Title: Znf24 (Zinc finger protein 24), Rattus norvegicus

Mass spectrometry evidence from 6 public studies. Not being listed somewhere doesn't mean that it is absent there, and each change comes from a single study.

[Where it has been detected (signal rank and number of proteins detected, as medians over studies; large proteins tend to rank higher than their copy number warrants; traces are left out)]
INS-1 cells — rank 3100 of 5000 (1 study)
INS-1E cells — rank 4700 of 10000 (1 study)
heart primordium — rank 4600 of 7200 (1 study)
primitive heart tube — rank 4600 of 7100 (1 study)
neurointermediate lobe of pituitary — rank 5300 of 7800 (1 study)

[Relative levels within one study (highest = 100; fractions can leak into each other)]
fractions of INS-1E cells: membranes 100, whole 58, nucleus 55, cytoplasm 32

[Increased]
NHE6 knockout vs wild type — hippocampus of young (1.5-month-old) male rats — 1.4× (n=7)

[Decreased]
Fbxw7 siRNA knockdown vs non-targeting control siRNA — rat primary oligodendrocyte precursor cells differentiated into oligodendrocytes in culture for 72 h after siRNA electroporation — 1.3× (n=5)

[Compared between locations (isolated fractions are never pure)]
cytoplasm vs total lysate — Rattus norvegicus INS-1E cells — 2.3× lower (n=3)